== Rattus norvegicus Sec24d SEC24 homolog D, COPII coat complex component ==

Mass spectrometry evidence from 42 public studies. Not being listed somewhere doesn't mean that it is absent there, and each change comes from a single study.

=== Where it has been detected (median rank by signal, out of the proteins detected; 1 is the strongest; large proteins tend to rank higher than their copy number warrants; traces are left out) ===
* submandibular gland | #570 of 4700 (1 study)
* astrocytes | #510 of 3700 (1 study)
* prostate | #670 of 3900 (1 study)
* neurointermediate lobe of pituitary | #930 of 7400 (2 studies, 890 to 970)
* RCS cells | #700 of 3400 (1 study)
* bone marrow mesenchymal stromal cells | #1100 of 7300 (1 study)
* cardiac fibroblasts | #740 of 2800 (1 study)
* INS-1 cells | #1100 of 5000 (1 study)
* NR8383 cells | #1500 of 6000 (1 study)
* liver | #1200 of 3700 (7 studies, 650 to 1600)
* cardiomyocytes | #1300 of 4000 (3 studies, 970 to 2600)
* left atrium | #1600 of 5600 (1 study)
* primary hepatocytes | #1000 of 2200 (1 study)
* ovary | #1100 of 2400 (1 study)
* right atrium | #1700 of 5700 (1 study)
* cultured neuronal cells | #1900 of 6300 (1 study)
* lung | #2200 of 7600 (2 studies, 1900 to 2400)
* right ventricle | #1800 of 5300 (1 study)
* PC12 cells | #1600 of 3600 (1 study)
* kidney | #2400 of 7300 (3 studies, 1500 to 2700)
* left ventricle | #2100 of 5400 (1 study)
* cochlea | #1300 of 2000 (1 study)
* frontal cortex | #2500 of 6700 (1 study)
* atrial cardiomyocytes | #2000 of 4400 (1 study)
* heart left ventricle | #2100 of 3600 (2 studies, 1700 to 2400)
* primitive heart tube | #3000 of 7100 (1 study)
* heart | #2500 of 4600 (5 studies, 1800 to 2900)
* glomerulus | #3400 of 6200 (1 study)
* spinal cord | #3700 of 6900 (2 studies, 3000 to 4400)
* Sertoli cells | #3000 of 4400 (1 study)
* kidney tubules | #3500 of 5900 (1 study)
* heart primordium | #4200 of 7200 (1 study)

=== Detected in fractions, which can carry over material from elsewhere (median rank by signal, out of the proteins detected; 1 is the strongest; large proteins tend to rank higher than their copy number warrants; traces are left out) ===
* L6 myoblasts, membranes | #1400 of 6200 (1 study)

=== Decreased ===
* 7-day myotubes vs undifferentiated myoblasts — membrane-enriched fraction of rat L6 myoblast cell line differentiated into myotubes — 1.5x (n=3)

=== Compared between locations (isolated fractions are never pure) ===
* left atrium vs left ventricle — heart tissue of rats — 1.6x higher (n=3)
* testis vs kidney — Rattus norvegicus — 2.2x lower (n=4)